**PA1870 (Phosphotransferase system, HPr-related protein) in Pseudomonas aeruginosa [Q9I2M6]**

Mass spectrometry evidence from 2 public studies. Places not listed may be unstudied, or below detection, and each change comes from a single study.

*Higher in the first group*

10 µM D3 vs DMSO, in Pseudomonas aeruginosa PAO1 cells: 2.6× (n=4)

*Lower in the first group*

oxaborole-resistant mutant 10 vs wild type, in Pseudomonas aeruginosa cultured in LB medium to early stationary phase: 2.4× (n=4)
oxaborole-resistant mutant 11 vs wild type, in Pseudomonas aeruginosa cultured in LB medium to early stationary phase: 2.2× (n=4)